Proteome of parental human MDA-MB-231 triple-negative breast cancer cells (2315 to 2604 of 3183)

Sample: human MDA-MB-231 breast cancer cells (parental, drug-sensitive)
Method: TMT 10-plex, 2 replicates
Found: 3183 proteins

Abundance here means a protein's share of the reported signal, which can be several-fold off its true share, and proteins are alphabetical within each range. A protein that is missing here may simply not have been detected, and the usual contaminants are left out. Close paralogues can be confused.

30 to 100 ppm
AASS
ACACA
ACAD8
ACADM
ACSL3
ACYP2
ADAM9
AGL
AGRN
AHCYL1
AK6
AKR1A1
ALDOC
ANKHD1
ANKS1B
ARAF
ARF6
ARFGAP3
ARHGEF18
ARK2N
ARL6IP4
ASF1A
ASH2L
ATG9A
ATP5PF
ATP6V1B2
ATP6V1H
BACH1
BAZ1B
BCAT2
BIRC6
BRMS1
BTBD1
BTBD10
BUD13
C1orf198
C6orf132
CAAP1
CADM1
CAMSAP1
CCDC12
CCDC50
CCDC88A
CDC20
CDCA2
CDS2
CELF1
CHMP2B
CHORDC1
CHTOP
CNPY2
COG5
COIL
COL4A1
COPS7A
CPOX
CPSF3
CPVL
CRIP2
CTIF
CTNNBL1
CTU1
CUL1
DAB2IP
DCTN6
DDX51
DDX54
DHRS4
DHX30
DHX36
DNAJC13
DPM1
DTD1
DTL
DTNBP1
DUT
EFHD1
EFL1
EHBP1
EHD4
EHMT1
ELOVL1
EMC4
EPS8
ERCC4
ERP44
ESS2
EVI2B
FAM120A
FAM98A
FCHO2
FHOD1
FMR1
FOXK2
FPGT
GAPVD1
GAS2L1
GCC1
GGT1
GINS3
GIT2
GLOD4
GTF2H4
HAT1
HAUS6
HBS1L
HINT3
HLA-B
HNRNPH2
IGF2BP3
IGFBP7
ING1
ING3
INPP5K
INTS14
IQSEC2
ITCH
JPT2
JTB
KIF13B
KLF16
KMT2B
KPNA3
L2HGDH
LACTB
LAMTOR2
LARP7
LIN54
LMAN1
LMBRD2
LRP10
LRRC8A
LSM14A
LSM2
LTN1
MACO1
MAD2L1
MAGEC1
MAGI1
MAP4K5
MARK3
MAST4
MBP
MCAM
MCMBP
MED12
MED24
MED26
MELTF
MEMO1
MICAL1
MLKL
MMUT
MOCS2
MPHOSPH9
MRI1
MT-CO2
MTA3
MTCL1
MTERF3
MTMR9
MTPN
MYCBP2
MYO5A
NADK
NADSYN1
NCOA6
NECTIN3
NELFA
NELFE
NEU1
NOL4
NOTCH2
NT5C2
NUDCD1
NUMB
NUP50
ORC3
OTUD7B
OXSM
PAK1
PANX1
PDXDC1
PECR
PELO
PGRMC2
PHF14
PHF2
PINX1
PITRM1
PLBD2
PNO1
POLE4
PREB
PRR12
PTGES2
PYGO1
QTRT1
RAB27B
RAB5A
RAB7A
RABEP2
RBMS2
RETREG3
RHOT2
RNF40
RP9
RPL19
RPL7A
RPS19BP1
RPS7
RSU1
SAMD4A
SCAMP2
SCYL1
SEC23A
SETD3
SFN
SHROOM2
SLC25A1
SLC25A22
SLC35B2
SMARCAD1
SP100
SPA17
SPANXB1
SPINT1
SPINT2
SRA1
SRP9
SRSF3
STBD1
STX4
STXBP1
STXBP2
SUGP2
TANK
TATDN1
TBC1D23
TBC1D4
TBC1D5
TBK1
TCF12
TERF2IP
TJAP1
TLE3
TMEM192
TMEM209
TNFAIP2
TNFRSF10A
TNFRSF10B
TNIP1
TNRC6B
TOMM22
TOMM34
TP53BP2
TRAPPC12
TTC19
TTC4
TXNDC9
TXNRD2
UBE2Z
UBE3A
UBXN1
UCHL5
UFM1
UFSP2
UQCRC1
USF2
USP7
UVSSA
VPS11
VPS13B
WDR45
WWC3
XRN1
YARS1
ZC3H13
ZFP91
ZFYVE28
ZMYM2
ZNF106
ZNF143
ZNF768
ZNRD2

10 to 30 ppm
GALNT7
GTF2E2
HIP1R
IAH1
PQBP1